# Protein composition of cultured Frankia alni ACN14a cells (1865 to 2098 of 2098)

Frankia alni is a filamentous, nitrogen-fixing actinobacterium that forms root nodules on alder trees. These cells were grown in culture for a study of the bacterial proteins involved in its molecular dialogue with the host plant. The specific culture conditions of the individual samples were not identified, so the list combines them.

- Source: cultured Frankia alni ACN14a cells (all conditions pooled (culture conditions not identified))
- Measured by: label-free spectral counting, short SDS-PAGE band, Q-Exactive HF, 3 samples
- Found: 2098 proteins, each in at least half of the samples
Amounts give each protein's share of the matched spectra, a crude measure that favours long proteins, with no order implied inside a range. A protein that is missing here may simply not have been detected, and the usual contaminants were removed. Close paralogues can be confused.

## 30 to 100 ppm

| gene name | accession | description |
| --- | --- | --- |
| ackA | Q0RDU3 | Acetate kinase |
| bioA | Q0RNE4 | Adenosylmethionine-8-amino-7-oxononanoate aminotransferase |
| bioD | Q0RLS3 | Cobyric acid synthase |
| bioF | Q0RD48 | 8-amino-7-oxononanoate synthase |
| cdd | Q0RRG4 | Cytidine deaminase |
| clpB | Q0RMK3 | Chaperone protein ClpB |
| cobK | Q0RNA6 | Precorrin-6X reductase |
| dnaE | Q0RHH7 | DNA polymerase III subunit alpha |
| egtE | Q0RH62 | Probable hercynylcysteine sulfoxide lyase |
| fadB | Q0RL47 | 3-hydroxyacyl-CoA dehydrogenase |
| fadK | Q0RL18 | Short-chain-fatty-acid--CoA ligase (Acyl-CoA synthetase anaerobic) |
| FRAAL0025 | Q0RUN1 | Glycosyl transferase |
| FRAAL0027 | Q0RUM9 | Transcriptional regulator (HTH-type) |
| FRAAL0031 | Q0RUM5 | VTT domain-containing protein |
| FRAAL0040 | Q0RUL6 | MinD-like ATPase involved in chromosome partitioning or flagellar assembly |
| FRAAL0064 | Q0RUJ2 | PNPLA domain-containing protein |
| FRAAL0071 | Q0RUI6 | Pyruvate dehydrogenase E1 component, alpha subunit |
| FRAAL0099 | Q0RUG0 | Uncharacterized protein |
| FRAAL0103 | Q0RUF6 | L,D-TPase catalytic domain-containing protein |
| FRAAL0113 | Q0RUE7 | Two-component system response regulator (Partial match) |
| FRAAL0173 | Q0RU91 | DUF3052 domain-containing protein |
| FRAAL0198 | Q0RU68 | Transcriptional regulator |
| FRAAL0222 | Q0RU44 | Uncharacterized protein |
| FRAAL0241 | Q0RU26 | Uncharacterized protein |
| FRAAL0268 | Q0RU00 | CobW C-terminal domain-containing protein |
| FRAAL0287 | Q0RTY2 | Regulatory protein KorSA, GntR-family transcriptional regulator |
| FRAAL0297 | Q0RTX3 | Phytanoyl-CoA dioxygenase |
| FRAAL0372 | Q0RTQ0 | N-methyltransferase |
| FRAAL0421 | Q0RTK2 | Regulatory protein |
| FRAAL0428 | Q0RTJ5 | non-specific serine/threonine protein kinase |
| FRAAL0452 | Q0RTH1 | HD Cas3-type domain-containing protein |
| FRAAL0484 | Q0RTE2 | ATP/GTP-binding protein |
| FRAAL0547 | Q0RT79 | Uncharacterized protein |
| FRAAL0685 | Q0RSU6 | Two-component system response regulator (Partial match) |
| FRAAL0704 | Q0RST1 | VWFA domain-containing protein |
| FRAAL0707 | Q0RSS9 | N-acetyltransferase domain-containing protein |
| FRAAL0713 | Q0RSS3 | BON domain-containing protein |
| FRAAL0719 | Q0RSR7 | Uncharacterized protein |
| FRAAL0742 | Q0RSP5 | PNPLA domain-containing protein |
| FRAAL0767 | Q0RSM2 | histidine kinase |
| FRAAL0771 | Q0RSL8 | Signaling protein with a PAS domain |
| FRAAL0877 | Q0RSB9 | ATP-grasp domain-containing protein |
| FRAAL0887 | Q0RSB1 | Bacterial bifunctional deaminase-reductase C-terminal domain-containing protein |
| FRAAL0909 | Q0RS90 | DUF3039 domain-containing protein |
| FRAAL0917 | Q0RS82 | ROK Kinase |
| FRAAL0940 | Q0RS59 | Secreted protein |
| FRAAL1001 | Q0RRZ9 | Thiol:disulfide interchange protein helX (Cytochrome c biogenesis protein helX) |
| FRAAL1021 | Q0RRX9 | Sirohydrochlorin cobaltochelatase |
| FRAAL1023 | Q0RRX7 | non-specific serine/threonine protein kinase |
| FRAAL1118 | Q0RRN5 | SWIM-type domain-containing protein |
| FRAAL1129 | Q0RRM4 | Acetyltransferase |
| FRAAL1147 | Q0RRK8 | Roadblock/LAMTOR2 domain-containing protein |
| FRAAL1166 | Q0RRJ1 | FHA domain-containing protein |
| FRAAL1203 | Q0RRF4 | Putative glutamate--cysteine ligase 2-1 |
| FRAAL1205 | Q0RRF2 | Gamma-glutamylcyclotransferase |
| FRAAL1246 | Q0RRB3 | Glycosyltransferase RgtA/B/C/D-like domain-containing protein |
| FRAAL1261 | Q0RR98 | TetR family transcriptional regulator |
| FRAAL1309 | Q0RR52 | Uncharacterized protein |
| FRAAL1404 | Q0RQW0 | Transmembrane protein |
| FRAAL1423 | Q0RQU2 | Aminotransferase |
| FRAAL1518 | Q0RQK0 | Phytase-like domain-containing protein |
| FRAAL1603 | Q0RQB8 | FHA domain-containing protein |
| FRAAL1604 | Q0RQB7 | Cytochrome bc1 complex Rieske iron-sulfur subunit |
| FRAAL1620 | Q0RQA1 | Swiss Army Knife protein DSP-PTPase phosphatase domain-containing protein |
| FRAAL1768 | Q0RPV9 | Transcriptional regulator with cyclic nucleotide-binding domain (CrP/Fnr-family) |
| FRAAL1772 | Q0RPV5 | Alpha-(1->3)-arabinofuranosyltransferase N-terminal GT-C domain-containing protein |
| FRAAL1773 | Q0RPV4 | Glycosyl transferase |
| FRAAL1848 | Q0RPN2 | HNH nuclease domain-containing protein |
| FRAAL1856 | Q0RPM5 | HTH-type transcriptional regulator |
| FRAAL1882 | Q0RPJ9 | Small heat shock protein |
| FRAAL1897 | Q0RPI4 | DUF962 domain-containing protein |
| FRAAL1903 | Q0RPH8 | DUF3291 domain-containing protein |
| FRAAL1921 | Q0RPG2 | Fe-S oxidoreductase |
| FRAAL1955 | Q0RPC8 | TetR family transcriptional regulator |
| FRAAL1971 | Q0RPB2 | Pyridoxamine 5'-phosphate oxidase N-terminal domain-containing protein |
| FRAAL1976 | Q0RPA7 | Proteasome protein |
| FRAAL2070 | Q0RP16 | Luciferase-like domain-containing protein |
| FRAAL2084 | Q0RP02 | Trk system potassium uptake protein trkA (K(+)-uptake protein trkA) |
| FRAAL2114 | Q0RNX3 | ATP/GTP-binding integral membrane protein |
| FRAAL2272 | Q0RNG7 | MerR-family regulatory protein |
| FRAAL2292 | Q0RNE8 | Antifreeze glycopeptide AFGP polyprotein |
| FRAAL2309 | Q0RND1 | Cyclomaltodextrinase |
| FRAAL2387 | Q0RN56 | Uncharacterized protein |
| FRAAL2450 | Q0RMZ7 | TetR-family transcriptional regulator |
| FRAAL2626 | Q0RMH8 | HTH tetR-type domain-containing protein |
| FRAAL2646 | Q0RMF9 | Uncharacterized protein |
| FRAAL2793 | Q0RM15 | HTH tetR-type domain-containing protein |
| FRAAL2855 | Q0RLV5 | DUF3090 domain-containing protein |
| FRAAL2856 | Q0RLV4 | Phosphatidylinositol 3-and 4-kinase |
| FRAAL2894 | Q0RLR6 | Cytochrome P450 |
| FRAAL2902 | Q0RLQ8 | Uncharacterized protein |
| FRAAL2919 | Q0RLP1 | Transcriptional regulator |
| FRAAL3006 | Q0RLF4 | Calcineurin-like phosphoesterase domain-containing protein |
| FRAAL3011 | Q0RLE9 | LuxR-family transcriptional regulator |
| FRAAL3044 | Q0RLB7 | OmpR/PhoB-type domain-containing protein |
| FRAAL3056 | Q0RLA5 | Acyl-CoA dehydrogenase |
| FRAAL3063 | Q0RL98 | Leucine-binding protein domain-containing protein |
| FRAAL3069 | Q0RL92 | HTH lysR-type domain-containing protein |
| FRAAL3086 | Q0RL75 | Uncharacterized protein |
| FRAAL3087 | Q0RL74 | Long-chain-fatty-acid CoA ligase |
| FRAAL3088 | Q0RL73 | HTH tetR-type domain-containing protein |
| FRAAL3238 | Q0RKS3 | Hemerythrin-like domain-containing protein |
| FRAAL3289 | Q0RKM4 | Uncharacterized protein |
| FRAAL3333 | Q0RKI1 | Uncharacterized protein |
| FRAAL3348 | Q0RKG6 | Fe4-S4 ferredoxin |
| FRAAL3357 | Q0RKF7 | dTTP/UTP pyrophosphatase |
| FRAAL3359 | Q0RKF5 | Sulfate-transporting ATPase |
| FRAAL3362 | Q0RKF2 | 3-oxoacyl-[acyl-carrier protein] reductase |
| FRAAL3363 | Q0RKF1 | Cytochrome P450 |
| FRAAL3404 | Q0RKB0 | Thiolase |
| FRAAL3459 | Q0RK56 | Acyl-CoA thioesterase-like N-terminal HotDog domain-containing protein |
| FRAAL3464 | Q0RK51 | Acyl-CoA dehydrogenase |
| FRAAL3473 | Q0RK43 | Acetyl-CoA hydrolase |
| FRAAL3476 | Q0RK40 | Glycosyl hydrolase |
| FRAAL3479 | Q0RK37 | Short chain dehydrogenase |
| FRAAL3482 | Q0RK34 | Amidohydrolase-related domain-containing protein |
| FRAAL3511 | Q0RK06 | Oxidoreductase Bacterial luciferase family protein |
| FRAAL3516 | Q0RK01 | DUF35 domain-containing protein |
| FRAAL3517 | Q0RK00 | Acetyl-CoA acetyltransferase |
| FRAAL3533 | Q0RJY4 | GntR-family transcriptional regulator |
| FRAAL3547 | Q0RJX0 | Bacterial bifunctional deaminase-reductase C-terminal domain-containing protein |
| FRAAL3555 | Q0RJW2 | Acyl-CoA synthase |
| FRAAL3584 | Q0RJT3 | Phosphatase |
| FRAAL3595 | Q0RJS3 | Pyridoxamine 5'-phosphate oxidase N-terminal domain-containing protein |
| FRAAL3674 | Q0RJJ5 | Kinase |
| FRAAL3689 | Q0RJI0 | Acetyltransferase |
| FRAAL3787 | Q0RJ82 | TM2 domain-containing protein |
| FRAAL3828 | Q0RJ42 | High-affinity branched-chain amino acid transport protein (ABC superfamily, atp_bind) (Partial match) |
| FRAAL3853 | Q0RJ19 | TetR Transcriptional regulator |
| FRAAL3859 | Q0RJ13 | Thioesterase involved in non-ribosomal peptide biosynthesis |
| FRAAL3901 | Q0RIX1 | Pyridine nucleotide-disulfide oxidoreductase domain-containing protein 2 |
| FRAAL3904 | Q0RIW8 | protein-serine/threonine phosphatase |
| FRAAL3908 | Q0RIW4 | Acetyltransferase |
| FRAAL3923 | Q0RIU9 | Cytochrome P450 |
| FRAAL3975 | Q0RIQ0 | Metallo-beta-lactamase domain-containing protein |
| FRAAL3984 | Q0RIP2 | GntR-family transcriptional regulator |
| FRAAL4004 | Q0RIM2 | Nucleoside-diphosphate-sugar epimerases |
| FRAAL4005 | Q0RIM1 | Transcriptional regulator, TetR family |
| FRAAL4029 | Q0RIJ7 | DSBA-like thioredoxin domain-containing protein |
| FRAAL4064 | Q0RIG3 | Uncharacterized protein |
| FRAAL4085 | Q0RIE2 | Cytochrome P450-SU1 (P450-CVA1) (CYP105A1) |
| FRAAL4097 | Q0RID1 | TetR-family transcriptional regulator |
| FRAAL4133 | Q0RI96 | Glutathione S-transferase enzyme with thioredoxin-like domain |
| FRAAL4136 | Q0RI93 | Iron sulphur protein (Putative secreted protein) |
| FRAAL4157 | Q0RI72 | Non-ribosomal peptide synthetase |
| FRAAL4238 | Q0RHZ3 | ATPase involved in chromosome partitioning |
| FRAAL4281 | Q0RHV0 | Uncharacterized protein |
| FRAAL4334 | Q0RHP9 | HD domain-containing protein |
| FRAAL4362 | Q0RHM2 | O-acetylhomoserine (Thiol)-lyase (O-acetylhomoserine sulfhydrylase) (OAH sulfhydrylase) (Homocysteine synthase) |
| FRAAL4399 | Q0RHI5 | Enoyl-CoA hydratase/isomerase |
| FRAAL4476 | Q0RHB3 | DUF124 domain-containing protein |
| FRAAL4495 | Q0RH94 | GntR-family transcriptional regulator |
| FRAAL4498 | Q0RH91 | Uncharacterized protein |
| FRAAL4508 | Q0RH83 | Uricase |
| FRAAL4598 | Q0RGZ5 | non-specific serine/threonine protein kinase |
| FRAAL4602 | Q0RGZ1 | Transcriptional regulator |
| FRAAL4641 | Q0RGV3 | Pyranose oxidase (Glucose 2-oxidase) |
| FRAAL4707 | Q0RGN9 | SAM-dependent methyltransferase |
| FRAAL4714 | Q0RGN2 | DinB-like domain-containing protein |
| FRAAL4745 | Q0RGK1 | Hydrolase |
| FRAAL4751 | Q0RGJ5 | TetR family transcriptional regulator |
| FRAAL4839 | Q0RGA8 | ABC peptide transporter membrane component |
| FRAAL4846 | Q0RGA2 | LuxAB-like Oxygenase |
| FRAAL4962 | Q0RFY6 | Integral membrane protein |
| FRAAL4978 | Q0RFX0 | Uncharacterized protein |
| FRAAL4990 | Q0RFV9 | Uncharacterized protein |
| FRAAL5000 | Q0RFV0 | DUF302 domain-containing protein |
| FRAAL5012 | Q0RFT9 | Hydrolase |
| FRAAL5040 | Q0RFR1 | Acetyltransferase protein |
| FRAAL5086 | Q0RFL6 | Glycoside hydrolase family 5 C-terminal domain-containing protein |
| FRAAL5255 | Q0RF62 | Polynucleotide enzyme with nucleotide triphosphate hydrolase domain |
| FRAAL5264 | Q0RF54 | Uncharacterized protein |
| FRAAL5287 | Q0RF31 | Glycosyltransferase subfamily 4-like N-terminal domain-containing protein |
| FRAAL5297 | Q0RF21 | Effector-associated domain-containing protein |
| FRAAL5311 | Q0RF07 | TIR domain-containing protein |
| FRAAL5363 | Q0REV8 | DUF2252 domain-containing protein |
| FRAAL5401 | Q0RES2 | Putative S-adenosyl-L-methionine-dependent methyltransferase FRAAL5401 |
| FRAAL5506 | Q0REH1 | non-specific serine/threonine protein kinase |
| FRAAL5545 | Q0RED2 | Uncharacterized protein |
| FRAAL5635 | Q0RE44 | Stress protein |
| FRAAL5652 | Q0RE29 | LysR-family transcriptional regulator |
| FRAAL5667 | Q0RE15 | CdaR GGDEF-like domain-containing protein |
| FRAAL5675 | Q0RE07 | AAA+ ATPase domain-containing protein |
| FRAAL5735 | Q0RDU9 | HTH cro/C1-type domain-containing protein |
| FRAAL5768 | Q0RDR6 | ABC transporter transmembrane subunit |
| FRAAL5775 | Q0RDQ9 | Uncharacterized protein |
| FRAAL5875 | Q0RDG9 | Probable oxidoreductase protein |
| FRAAL5880 | Q0RDG4 | Transcriptional regulator |
| FRAAL5990 | Q0RD58 | Acetyltransferase |
| FRAAL6004 | Q0RD45 | Biotin synthase auxiliary protein |
| FRAAL6006 | Q0RD43 | Uncharacterized protein |
| FRAAL6012 | Q0RD37 | Methyltransferase type 11 domain-containing protein |
| FRAAL6089 | Q0RCW1 | Serine protease (Partial match) |
| FRAAL6096 | Q0RCV4 | DUF3117 domain-containing protein |
| FRAAL6120 | Q0RCT0 | GH16 domain-containing protein |
| FRAAL6188 | Q0RCL3 | non-specific serine/threonine protein kinase |
| FRAAL6303 | Q0RCA1 | Acyl-CoA thioesterase II |
| FRAAL6385 | Q0RC21 | YbaK/aminoacyl-tRNA synthetase-associated domain-containing protein |
| FRAAL6425 | Q0RBY2 | Siderophore biosynthetic enzyme |
| FRAAL6450 | Q0RBV7 | Short-chain dehydrogenase/reductase |
| FRAAL6468 | Q0RBT9 | Uncharacterized protein |
| FRAAL6482 | Q0RBS9 | Protein kinase domain-containing protein |
| FRAAL6503 | Q0RBQ8 | Hemerythrin-like domain-containing protein |
| FRAAL6546 | Q0RBL5 | PASTA domain-containing protein |
| FRAAL6582 | Q0RBI1 | PSP1 C-terminal domain-containing protein |
| FRAAL6607 | Q0RBF6 | DUF3817 domain-containing protein |
| FRAAL6745 | Q0RB20 | Serine-threonine protein kinase |
| FRAAL6760 | Q0RB05 | Uncharacterized protein |
| FRAAL6774 | Q0RAZ1 | Beta-ketoadipyl CoA thiolase with thiolase-like domain |
| FRAAL6830 | Q0RAT7 | AAA domain-containing protein |
| FRAAL6855 | Q0RAR2 | Membrane protein |
| gltK | Q0RDW8 | Glutamate permease |
| hemE | Q0RNY5 | Uroporphyrinogen decarboxylase |
| hesA2 | Q0RBW5 | Protein hesA |
| hisC | Q0RFU7 | Histidinol-phosphate aminotransferase |
| holB | Q0RBI2 | DNA polymerase III delta' subunit |
| kdpD | Q0RF14 | histidine kinase |
| lysA | Q0RD94 | Diaminopimelate decarboxylase |
| miaB | Q0RDX2 | tRNA-2-methylthio-N(6)-dimethylallyladenosine synthase |
| mltG | Q0RF67 | Endolytic murein transglycosylase |
| mraY | Q0RNP4 | Phospho-N-acetylmuramoyl-pentapeptide-transferase |
| nadB | Q0RB92 | L-aspartate oxidase |
| nuoL | Q0RRV7 | NADH dehydrogenase I chain L, membrane subunit |
| nuoN | Q0RRV5 | NADH-quinone oxidoreductase subunit N |
| otsA | Q0RB67 | Trehalose-phosphate synthase |
| panC1 | Q0RK33 | Pantothenate synthetase 1 |
| pdxH | Q0RUF3 | Pyridoxine/pyridoxamine 5'-phosphate oxidase |
| recG | Q0RDM5 | Probable DNA 3'-5' helicase RecG |
| rpmI | Q0RF99 | Large ribosomal subunit protein bL35 |
| rsfS | Q0RPE6 | Ribosomal silencing factor RsfS |
| rsgA | Q0RD33 | Small ribosomal subunit biogenesis GTPase RsgA |
| thrB | Q0RD97 | Homoserine kinase |
| ureA | Q0RQR8 | Urease subunit gamma |
| xseA | Q0RCQ2 | Exodeoxyribonuclease 7 large subunit |